Title: Cavia porcellus Cytoplasmic FMR1-interacting protein (CYFIP1)

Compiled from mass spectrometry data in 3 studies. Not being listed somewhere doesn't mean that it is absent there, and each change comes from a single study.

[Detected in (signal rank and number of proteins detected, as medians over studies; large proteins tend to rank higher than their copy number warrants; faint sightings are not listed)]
choroid [no. 290 of 6700 (1 study)]
retina [no. 580 of 6600 (1 study)]
sclera [no. 660 of 6100 (1 study)]
cochlea [no. 870 of 1300 (1 study)]

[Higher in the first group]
aortic constriction plus isoproterenol heart failure vs sham control [left ventricle free wall of guinea pig hearts]: 1.4x (n=4)